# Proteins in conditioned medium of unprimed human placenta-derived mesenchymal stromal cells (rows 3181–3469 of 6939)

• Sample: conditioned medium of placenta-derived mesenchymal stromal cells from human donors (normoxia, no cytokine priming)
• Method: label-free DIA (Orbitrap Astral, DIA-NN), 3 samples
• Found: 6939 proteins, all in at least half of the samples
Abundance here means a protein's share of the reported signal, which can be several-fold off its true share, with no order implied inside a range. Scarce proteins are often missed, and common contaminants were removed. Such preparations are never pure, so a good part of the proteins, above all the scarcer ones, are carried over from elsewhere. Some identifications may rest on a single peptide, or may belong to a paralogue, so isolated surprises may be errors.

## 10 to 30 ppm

| symbol | name | annotated in |
| --- | --- | --- |
| METAP1 | Methionine aminopeptidase 1 | cytoplasm |
| OGT | UDP-N-acetylglucosamine--peptide N-acetylglucosaminyltransferase 110 kDa subunit | nucleus and cytoplasm |
| ROCK1 | Rho-associated protein kinase 1 | cytoplasm and cytoskeleton |

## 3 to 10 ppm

| gene | description | annotated in |
| --- | --- | --- |
| AAK1 | AP2-associated protein kinase 1 | cell membrane and membrane |
| ABCC1 | Multidrug resistance-associated protein 1 | cell membrane and basolateral cell membrane |
| ABHD10 | Palmitoyl-protein thioesterase ABHD10, mitochondrial | mitochondrion |
| ABHD11 | sn-1-specific diacylglycerol lipase ABHD11 | mitochondrion |
| ABRAXAS2 | BRISC complex subunit Abraxas 2 | cytoplasm and nucleus |
| ACADM | Medium-chain specific acyl-CoA dehydrogenase, mitochondrial | mitochondrion |
| ACADS | Short-chain specific acyl-CoA dehydrogenase, mitochondrial | mitochondrion |
| ACADSB | Short/branched chain specific acyl-CoA dehydrogenase, mitochondrial | mitochondrion |
| ACSL3 | Fatty acid CoA ligase Acsl3 | mitochondrion and peroxisome |
| ACSS2 | Acetyl-coenzyme A synthetase, cytoplasmic | cytoplasm and cytosol |
| ADGRA2 | Adhesion G protein-coupled receptor A2 | cell membrane and cell projection |
| ADGRL2 | Adhesion G protein-coupled receptor L2 | postsynaptic cell membrane |
| AFG2B | ATPase family gene 2 protein homolog B | cytoplasm and cytoskeleton |
| AK4 | Adenylate kinase 4, mitochondrial | mitochondrion |
| AK6 | Adenylate kinase isoenzyme 6 | cytoplasm and nucleus |
| AKR1B10 | Aldo-keto reductase family 1 member B10 | lysosome and secreted |
| ALDH2 | Aldehyde dehydrogenase, mitochondrial | mitochondrion |
| ALG11 | GDP-Man:Man(3)GlcNAc(2)-PP-Dol alpha-1,2-mannosyltransferase | endoplasmic reticulum |
| AMIGO2 | Amphoterin-induced protein 2 | cell membrane and nucleus |
| ANAPC10 | Anaphase-promoting complex subunit 10 |  |
| AOC1 | Diamine oxidase [copper-containing] | secreted and extracellular space |
| ARAF | Serine/threonine-protein kinase A-Raf |  |
| ARHGAP35 | Rho GTPase-activating protein 35 | cytoplasm and cytoskeleton |
| ARHGDIB | Rho GDP-dissociation inhibitor 2 | cytoplasm and cytosol |
| ARHGEF2 | Rho guanine nucleotide exchange factor 2 | cytoplasm and cytoskeleton |
| ATP13A1 | Endoplasmic reticulum transmembrane helix translocase | endoplasmic reticulum |
| B4GALT2 | Beta-1,4-galactosyltransferase 2 | Golgi |
| BIRC6 | Dual E2 ubiquitin-conjugating enzyme/E3 ubiquitin-protein ligase BIRC6 | Golgi and endosome |
| BRCC3 | Lys-63-specific deubiquitinase BRCC36 | nucleus and cytoplasm |
| BYSL | Bystin | cytoplasm and nucleus |
| C11orf54 | Ester hydrolase C11orf54 | nucleus and cytoplasm |
| CASP8 | Caspase-8 | cytoplasm and nucleus |
| CASTOR2 | Cytosolic arginine sensor for mTORC1 subunit 2 | cytoplasm and cytosol |
| CAV2 | Caveolin-2 | nucleus and cytoplasm |
| CBL | E3 ubiquitin-protein ligase CBL | cytoplasm and cell membrane |
| CBX1 | Chromobox protein homolog 1 | nucleus |
| CC2D1A | Coiled-coil and C2 domain-containing protein 1A | cytoplasm and nucleus |
| CCBE1 | Collagen and calcium-binding EGF domain-containing protein 1 | secreted |
| CCDC43 | Coiled-coil domain-containing protein 43 |  |
| CDAN1 | Codanin-1 | cytoplasm and nucleus |
| CDK11B | Cyclin-dependent kinase 11B | cytoplasm and nucleus |
| CELF1 | CUGBP Elav-like family member 1 | nucleus and cytoplasm |
| CERCAM | Inactive glycosyltransferase 25 family member 3 | endoplasmic reticulum |
| CIAO1 | Probable cytosolic iron-sulfur protein assembly protein CIAO1 | cytoplasm |
| CNOT9 | CCR4-NOT transcription complex subunit 9 | nucleus and cytoplasm |
| COASY | Bifunctional coenzyme A synthase | cytoplasm and mitochondrion |
| COG7 | Conserved oligomeric Golgi complex subunit 7 | Golgi |
| COMMD6 | COMM domain-containing protein 6 | nucleus and cytoplasm |
| COMMD8 | COMM domain-containing protein 8 | cytoplasm and nucleus |
| COMMD9 | COMM domain-containing protein 9 | nucleus and cytoplasmic vesicle |
| CRYAB | Alpha-crystallin B chain | cytoplasm and nucleus |
| CRYZL1 | Quinone oxidoreductase-like protein 1 | early endosome |
| CTR9 | RNA polymerase-associated protein CTR9 homolog | nucleus |
| CTSS | Cathepsin S | lysosome and secreted |
| CYB5B | Cytochrome b5 type B | mitochondrion |
| DDR1 | Epithelial discoidin domain-containing receptor 1 | cell membrane and secreted |
| DDX47 | Probable ATP-dependent RNA helicase DDX47 | nucleus and nucleolus |
| DHRS4 | Dehydrogenase/reductase SDR family member 4 | peroxisome and nucleus |
| DHX34 | Probable ATP-dependent RNA helicase DHX34 |  |
| DLGAP4 | Disks large-associated protein 4 | membrane |
| DNAJB9 | DnaJ homolog subfamily B member 9 | endoplasmic reticulum |
| DNASE1L1 | Deoxyribonuclease-1-like 1 | endoplasmic reticulum |
| DNMBP | Dynamin-binding protein | cytoplasm and Golgi |
| DOCK5 | Dedicator of cytokinesis protein 5 | cytoplasm and cell membrane |
| DRAP1 | Dr1-associated corepressor | nucleus |
| EGFLAM | Pikachurin | secreted and extracellular space |
| EHHADH | Peroxisomal bifunctional enzyme | peroxisome |
| EIF2B4 | Translation initiation factor eIF2B subunit delta | cytoplasm and cytosol |
| ELP2 | Elongator complex protein 2 | cytoplasm and nucleus |
| EMD | Emerin | nucleus |
| ENSA | Alpha-endosulfine | cytoplasm |
| EPB41L1 | Band 4.1-like protein 1 | cytoplasm and cytoskeleton |
| EPS8L2 | Epidermal growth factor receptor kinase substrate 8-like protein 2 | cytoplasm and cell projection |
| EVA1B | Protein eva-1 homolog B | membrane |
| EXOC3L2 | Exocyst complex component 3-like protein 2 |  |
| EXOC6B | Exocyst complex component 6B |  |
| EXOSC5 | Exosome complex component RRP46 | nucleus and nucleolus |
| EXOSC8 | Exosome complex component RRP43 | cytoplasm and nucleus |
| F11 | Coagulation factor XI | secreted |
| FABP3 | Fatty acid-binding protein, heart | cytoplasm |
| FABP4 | Fatty acid-binding protein, adipocyte | cytoplasm and nucleus |
| FAF1 | FAS-associated factor 1 | nucleus |
| FAHD2A | Oxaloacetate tautomerase FAHD2A, mitochondrial | mitochondrion |
| FAM162A | Protein FAM162A | mitochondrion |
| FAM20B | Glycosaminoglycan xylosylkinase | Golgi |
| FCHSD1 | F-BAR and double SH3 domains protein 1 | cytoplasm and perikaryon |
| FDCSP | Follicular dendritic cell secreted peptide | secreted |
| FLOT1 | Flotillin-1 | cell membrane and endosome |
| FMC1 | Protein FMC1 homolog | mitochondrion |
| FUT8 | Alpha-(1,6)-fucosyltransferase | Golgi |
| GAK | Cyclin-G-associated kinase | cytoplasm and perinuclear region |
| GANC | Neutral alpha-glucosidase C |  |
| GAPVD1 | GTPase-activating protein and VPS9 domain-containing protein 1 | membrane and endosome |
| GAR1 | H/ACA ribonucleoprotein complex subunit 1 | nucleus and nucleolus |
| GAS1 | Growth arrest-specific protein 1 | cell membrane |
| GATD1 | Glutamine amidotransferase-like class 1 domain-containing protein 1 | secreted and early endosome |
| GCDH | Glutaryl-CoA dehydrogenase, mitochondrial | mitochondrion |
| GEMIN5 | Gem-associated protein 5 | nucleus and nucleoplasm |
| GGACT | Gamma-glutamylaminecyclotransferase |  |
| GGT1 | Glutathione hydrolase 1 proenzyme | cell membrane |
| GLB1L | Beta-galactosidase-1-like protein | secreted |
| GLIPR2 | Golgi-associated plant pathogenesis-related protein 1 | Golgi |
| GNE | Bifunctional UDP-N-acetylglucosamine 2-epimerase/N-acetylmannosamine kinase | cytoplasm and cytosol |
| GNPAT | Dihydroxyacetone phosphate acyltransferase | peroxisome |
| GOLT1B | Vesicle transport protein GOT1B | Golgi |
| GPNMB | Transmembrane glycoprotein NMB | cell membrane and melanosome membrane |
| GPX7 | Glutathione peroxidase 7 | secreted |
| GRSF1 | G-rich sequence factor 1 | mitochondrion and cytoplasm |
| GSDMA | Gasdermin-A | cytoplasm and perinuclear region |
| GSTT2B | Glutathione S-transferase theta-2B | cytoplasm and cytosol |
| GTF2A2 | Transcription initiation factor IIA subunit 2 | nucleus |
| HDAC7 | Histone deacetylase 7 | nucleus and cytoplasm |
| HEATR3 | HEAT repeat-containing protein 3 |  |
| HGH1 | Protein HGH1 homolog |  |
| HHIP | Hedgehog-interacting protein | cell membrane and secreted |
| HIBCH | 3-hydroxyisobutyryl-CoA hydrolase, mitochondrial | mitochondrion |
| HNRNPA0 | Heterogeneous nuclear ribonucleoprotein A0 | nucleus |
| HOOK3 | Protein Hook homolog 3 | cytoplasm and cytoskeleton |
| HPF1 | Histone PARylation factor 1 | chromosome and nucleus |
| HS3ST2 | Heparan sulfate glucosamine 3-O-sulfotransferase 2 | Golgi |
| HTT | Huntingtin | cytoplasm and nucleus |
| IER3IP1 | Immediate early response 3-interacting protein 1 | endoplasmic reticulum |
| IGSF8 | Immunoglobulin superfamily member 8 | cell membrane |
| IL4I1 | L-amino-acid oxidase | secreted and lysosome |
| IMPDH1 | Inosine-5'-monophosphate dehydrogenase 1 | cytoplasm and nucleus |
| INA | Alpha-internexin |  |
| ITCH | E3 ubiquitin-protein ligase Itchy homolog | cell membrane and cytoplasm |
| IVD | Isovaleryl-CoA dehydrogenase, mitochondrial | mitochondrion |
| KCMF1 | E3 ubiquitin-protein ligase KCMF1 | cytoplasm and late endosome |
| KIRREL1 | Kin of IRRE-like protein 1 | cell membrane |
| KLC2 | Kinesin light chain 2 | cytoplasm and cytoskeleton |
| LAMTOR1 | Ragulator complex protein LAMTOR1 | lysosome and late endosome membrane |
| LECT2 | Leukocyte cell-derived chemotaxin-2 | cytoplasm and secreted |
| LFNG | Beta-1,3-N-acetylglucosaminyltransferase lunatic fringe | Golgi |
| LIN9 | Protein lin-9 homolog | nucleus and nucleoplasm |
| LPAR1 | Lysophosphatidic acid receptor 1 | cell surface and cell membrane |
| LRRC15 | Leucine-rich repeat-containing protein 15 | cell membrane |
| LRRC32 | Transforming growth factor beta activator LRRC32 | cell membrane and cell surface |
| LSG1 | Large subunit GTPase 1 homolog | cytoplasm and endoplasmic reticulum |
| LUZP1 | Leucine zipper protein 1 | cytoplasm and cytoskeleton |
| LY96 | Lymphocyte antigen 96 | secreted and extracellular space |
| LYPLAL1 | Lysophospholipase-like protein 1 | cytoplasm and cytosol |
| MAP7D1 | MAP7 domain-containing protein 1 | cytoplasm and cytoskeleton |
| MAPKAPK2 | MAP kinase-activated protein kinase 2 | cytoplasm and nucleus |
| MARK2 | Serine/threonine-protein kinase MARK2 | cell membrane and cytoplasm |
| MB21D2 | Nucleotidyltransferase MB21D2 |  |
| MCM3AP | Germinal-center associated nuclear protein | nucleus and nuclear pore complex |
| MGAM2 | Probable maltase-glucoamylase 2 | membrane |
| MGLL | Monoglyceride lipase | cytoplasm and cytosol |
| MGP | Matrix Gla protein | secreted |
| MICAL2 | [F-actin]-monooxygenase MICAL2 | nucleus and cytoplasm |
| MINDY3 | Ubiquitin carboxyl-terminal hydrolase MINDY-3 | nucleus |
| MMP16 | Matrix metalloproteinase-16 | cell membrane and secreted |
| MOCS2 | Molybdopterin synthase sulfur carrier subunit | cytoplasm and cytosol |
| MOSPD2 | Motile sperm domain-containing protein 2 | endoplasmic reticulum |
| MRPL15 | Large ribosomal subunit protein uL15m | mitochondrion |
| MRPL21 | Large ribosomal subunit protein bL21m | mitochondrion |
| MRPL22 | Large ribosomal subunit protein uL22m | mitochondrion |
| MRPL44 | Large ribosomal subunit protein mL44 | mitochondrion |
| MRPS17 | Small ribosomal subunit protein uS17m | mitochondrion |
| MRPS22 | Small ribosomal subunit protein mS22 | mitochondrion |
| MRPS7 | Small ribosomal subunit protein uS7m | mitochondrion |
| MSTO1 | Protein misato homolog 1 | mitochondrion and cytoplasm |
| MTDH | Protein LYRIC | endoplasmic reticulum and nucleus |
| MTMR2 | Phosphatidylinositol-3,5-bisphosphate 3-phosphatase MTMR2 | cytoplasm and early endosome membrane |
| MYBBP1A | Myb-binding protein 1A | cytoplasm and nucleus |
| MZT2B | Mitotic-spindle organizing protein 2B | cytoplasm and cytoskeleton |
| NAPG | Gamma-soluble NSF attachment protein | membrane and Golgi |
| NDUFA2 | NADH dehydrogenase [ubiquinone] 1 alpha subcomplex subunit 2 | mitochondrion |
| NDUFB9 | NADH dehydrogenase [ubiquinone] 1 beta subcomplex subunit 9 | mitochondrion |
| NDUFS1 | NADH-ubiquinone oxidoreductase 75 kDa subunit, mitochondrial | mitochondrion |
| NDUFS5 | NADH dehydrogenase [ubiquinone] iron-sulfur protein 5 | mitochondrion |
| NDUFV1 | NADH dehydrogenase [ubiquinone] flavoprotein 1, mitochondrial | mitochondrion |
| NEU1 | Sialidase-1 | lysosome and cell membrane |
| NF1 | Neurofibromin | nucleus and nucleolus |
| NFKB2 | Nuclear factor NF-kappa-B p100 subunit | nucleus and cytoplasm |
| NFU1 | NFU1 iron-sulfur cluster scaffold homolog, mitochondrial | mitochondrion and cytoplasm |
| NME3 | Nucleoside diphosphate kinase 3 | mitochondrion and cytoplasm |
| NME7 | Nucleoside diphosphate kinase homolog 7 | cytoplasm and cytoskeleton |
| NOC2L | Nucleolar complex protein 2 homolog | nucleus and nucleoplasm |
| NOL11 | Nucleolar protein 11 | nucleus and nucleolus |
| NOL6 | Nucleolar protein 6 | nucleus and nucleolus |
| NOL9 | Polynucleotide 5'-hydroxyl-kinase NOL9 | nucleus and nucleolus |
| NOLC1 | Nucleolar and coiled-body phosphoprotein 1 | nucleus and nucleolus |
| NOP10 | H/ACA ribonucleoprotein complex subunit 3 | nucleus and nucleolus |
| NOP2 | 28S rRNA (cytosine(4447)-C(5))-methyltransferase | nucleus and nucleolus |
| NT5DC2 | 5'-nucleotidase domain-containing protein 2 | cytoplasm |
| NUBP2 | Cytosolic Fe-S cluster assembly factor NUBP2 | nucleus and cytoplasm |
| NUDT1 | Oxidized purine nucleoside triphosphate hydrolase | cytoplasm and cytosol |
| NUP107 | Nuclear pore complex protein Nup107 | nucleus and nuclear pore complex |
| NUP133 | Nuclear pore complex protein Nup133 | nucleus and nuclear pore complex |
| NUP214 | Nuclear pore complex protein Nup214 | nucleus and nuclear pore complex |
| OCIAD2 | OCIA domain-containing protein 2 | endosome and mitochondrion |
| ODAPH | Odontogenesis associated phosphoprotein | secreted |
| ODR4 | Protein odr-4 homolog | membrane |
| OTUD6B | Deubiquitinase OTUD6B |  |
| PAAF1 | Proteasomal ATPase-associated factor 1 |  |
| PCBD1 | Pterin-4-alpha-carbinolamine dehydratase | cytoplasm and nucleus |
| PCK2 | Phosphoenolpyruvate carboxykinase [GTP], mitochondrial | mitochondrion |
| PDHA1 | Pyruvate dehydrogenase E1 component subunit alpha, somatic form, mitochondrial | mitochondrion |
| PELP1 | Proline-, glutamic acid- and leucine-rich protein 1 | nucleus and nucleolus |
| PFN3 | Profilin-3 | cytoplasm and cytoskeleton |
| PHF5A | PHD finger-like domain-containing protein 5A | nucleus |
| PIP4K2C | Phosphatidylinositol 5-phosphate 4-kinase type-2 gamma | endoplasmic reticulum and cytoplasm |
| PKN2 | Serine/threonine-protein kinase N2 | cytoplasm and nucleus |
| PLAC9 | Placenta-specific protein 9 | secreted |
| POLR2E | DNA-directed RNA polymerases I, II, and III subunit RPABC1 | nucleus and nucleolus |
| PREB | Guanine nucleotide-exchange factor SEC12 | endoplasmic reticulum and nucleus |
| PRKAR2B | cAMP-dependent protein kinase type II-beta regulatory subunit | cytoplasm and cell membrane |
| PRPF4 | U4/U6 small nuclear ribonucleoprotein Prp4 | nucleus |
| PSIP1 | PC4 and SFRS1-interacting protein | nucleus |
| PTGS2 | Prostaglandin G/H synthase 2 | microsome membrane and endoplasmic reticulum |
| PTP4A1 | Protein tyrosine phosphatase type IVA 1 | cell membrane and early endosome |
| PUS1 | Pseudouridylate synthase 1 homolog | mitochondrion and nucleus |
| RAB27A | Ras-related protein Rab-27A | membrane and melanosome |
| RBM14 | RNA-binding protein 14 | nucleus and nucleolus |
| RDH11 | Retinol dehydrogenase 11 | endoplasmic reticulum |
| RELCH | RAB11-binding protein RELCH | recycling endosome and Golgi |
| RIDA | 2-iminobutanoate/2-iminopropanoate deaminase | cytoplasm and nucleus |
| RILPL1 | RILP-like protein 1 | cytoplasm and cytosol |
| RING1 | E3 ubiquitin-protein ligase RING1 | nucleus |
| RRM1 | Ribonucleoside-diphosphate reductase large subunit | cytoplasm |
| RUFY1 | RUN and FYVE domain-containing protein 1 | early endosome membrane |
| SASH1 | SAM and SH3 domain-containing protein 1 | cytoplasm |
| SCCPDH | Saccharopine dehydrogenase-like oxidoreductase |  |
| SCOC | Short coiled-coil protein | Golgi and cytoplasm |
| SCRIB | Protein scribble homolog | cell membrane and cell junction |
| SDF2L1 | Stromal cell-derived factor 2-like protein 1 | endoplasmic reticulum |
| SEL1L | Protein sel-1 homolog 1 | endoplasmic reticulum |
| SELENOP | Selenoprotein P | secreted |
| SEMA4C | Semaphorin-4C | postsynaptic density membrane and cytoplasmic vesicle |
| SERINC5 | Serine incorporator 5 | cell membrane and cytoplasm |
| SERPINI1 | Neuroserpin | secreted and cytoplasmic vesicle |
| SGCE | Epsilon-sarcoglycan | cell membrane and sarcolemma |
| SGPL1 | Sphingosine-1-phosphate lyase 1 | endoplasmic reticulum |
| SH3BP1 | SH3 domain-binding protein 1 | cell projection and cell junction |
| SHBG | Sex hormone-binding globulin | secreted |
| SIGMAR1 | Sigma non-opioid intracellular receptor 1 | nucleus and cytoplasmic vesicle |
| SLC20A1 | Sodium-dependent phosphate transporter 1 | cell membrane |
| SLC25A11 | Mitochondrial 2-oxoglutarate/malate carrier protein | mitochondrion |
| SLC2A3 | Solute carrier family 2, facilitated glucose transporter member 3 | cell membrane and perikaryon |
| SLC2A6 | Solute carrier family 2, facilitated glucose transporter member 6 | lysosome |
| SLC38A2 | Sodium-coupled neutral amino acid symporter 2 | cell membrane |
| SLC43A3 | Equilibrative nucleobase transporter 1 | basolateral cell membrane |
| SLMAP | Sarcolemmal membrane-associated protein | cell membrane and sarcolemma |
| SMAP1 | Stromal membrane-associated protein 1 | cell membrane |
| SMTN | Smoothelin | cytoplasm and cytoskeleton |
| SNX17 | Sorting nexin-17 | cytoplasm and early endosome |
| SPIN1 | Spindlin-1 | nucleus and nucleolus |
| SQSTM1 | Sequestosome-1 | cytoplasmic vesicle and autophagosome |
| SRGAP1 | SLIT-ROBO Rho GTPase-activating protein 1 |  |
| SRP19 | Signal recognition particle 19 kDa protein | cytoplasm and nucleus |
| STAT6 | Signal transducer and activator of transcription 6 | cytoplasm and nucleus |
| STK17A | Serine/threonine-protein kinase 17A | nucleus |
| STX4 | Syntaxin-4 | cell membrane and cell projection |
| SUFU | Suppressor of fused homolog | cytoplasm and nucleus |
| SUPT5H | Transcription elongation factor SPT5 | nucleus |
| SUPT6H | Transcription elongation factor SPT6 | nucleus |
| SYAP1 | Synapse-associated protein 1 | cytoplasm and perinuclear region |
| SYNGR1 | Synaptogyrin-1 | cytoplasmic vesicle and secretory vesicle |
| TACO1 | Translational activator of cytochrome c oxidase 1 | mitochondrion |
| TBC1D4 | TBC1 domain family member 4 | cytoplasm |
| TBRG4 | FAST kinase domain-containing protein 4 | mitochondrion |
| TELO2 | Telomere length regulation protein TEL2 homolog | cytoplasm and membrane |
| THYN1 | Thymocyte nuclear protein 1 | nucleus |
| TIMM13 | Mitochondrial import inner membrane translocase subunit Tim13 | mitochondrion |
| TINAGL1 | Tubulointerstitial nephritis antigen-like | secreted |
| TMEM126A | Transmembrane protein 126A | mitochondrion |
| TMEM200A | Transmembrane protein 200A | membrane |
| TMEM87A | Transmembrane protein 87A | cell membrane and Golgi |
| TNFRSF21 | Tumor necrosis factor receptor superfamily member 21 | cell membrane |
| TNPO2 | Transportin-2 | cytoplasm and nucleus |
| TRAPPC2/TRAPPC2B | Trafficking protein particle complex subunit 2 | cytoplasm and perinuclear region |
| TRIP6 | Thyroid receptor-interacting protein 6 | cytoplasm and cytoskeleton |
| TSC22D4 | TSC22 domain family protein 4 | nucleus and cytoplasm |
| TST | Thiosulfate sulfurtransferase | mitochondrion |
| U2SURP | U2 snRNP-associated SURP motif-containing protein | nucleus |
| UQCRH | Cytochrome b-c1 complex subunit 6, mitochondrial | mitochondrion |
| VPS25 | Vacuolar protein-sorting-associated protein 25 | cytoplasm and endosome membrane |
| VPS35L | VPS35 endosomal protein-sorting factor-like | membrane and endosome |
| VPS41 | Vacuolar protein sorting-associated protein 41 homolog | endosome membrane and late endosome membrane |
| WASH2P/WASH3P | WAS protein family homolog 2 | early endosome membrane and recycling endosome membrane |
| WDFY1 | WD repeat and FYVE domain-containing protein 1 | early endosome |
| WDR12 | Ribosome biogenesis protein WDR12 | nucleus and nucleolus |
| ZFAND1 | AN1-type zinc finger protein 1 | cytoplasm and stress granule |
| ZNF185 | Zinc finger protein 185 | cytoplasm and cytoskeleton |